## Felis catus 26S proteasome non-ATPase regulatory subunit 11 (PSMD11) [M3XA07]

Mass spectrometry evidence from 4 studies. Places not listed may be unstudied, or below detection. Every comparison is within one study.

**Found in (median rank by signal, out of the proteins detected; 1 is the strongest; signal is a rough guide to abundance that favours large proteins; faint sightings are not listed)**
- renal medulla  no. 530 of 2400 (1 study)
- renal cortex  no. 580 of 2600 (1 study)
- oocytes  no. 1000 of 3200 (1 study)
- blood serum  no. 860 of 1600 (1 study)
- skeletal muscle  no. 1000 of 2100 (1 study)
- connective tissue  no. 1100 of 1800 (1 study)